## Mus musculus Bglap3 (Osteocalcin-related protein) [P54615]

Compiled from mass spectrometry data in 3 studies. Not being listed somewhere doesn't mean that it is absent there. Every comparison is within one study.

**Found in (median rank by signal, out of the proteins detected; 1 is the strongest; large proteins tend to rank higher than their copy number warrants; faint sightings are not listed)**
  tear fluid: no. 270 of 1300 (2 studies, 130 to 410)

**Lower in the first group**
  tears of adult female mice | corneal abrasion (18 h) vs basal, in Pax6+/+ mice | 1.5-fold (n=5)

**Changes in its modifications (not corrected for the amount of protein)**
  S57 O-GalNAc glycosylation (P54615): submandibular gland of six-month-old female mice | Galnt3 knockout vs wild type | 2.5-fold lower (n=2)
  S57 O-GalNAc glycosylation (P54615): submandibular gland of six-month-old male mice | Galnt3 knockout vs wild type | 2.2-fold lower (n=2)
  T64 O-GalNAc glycosylation (P54615): submandibular gland of six-month-old male mice | Galnt3 knockout vs wild type | 2.5-fold lower (n=2)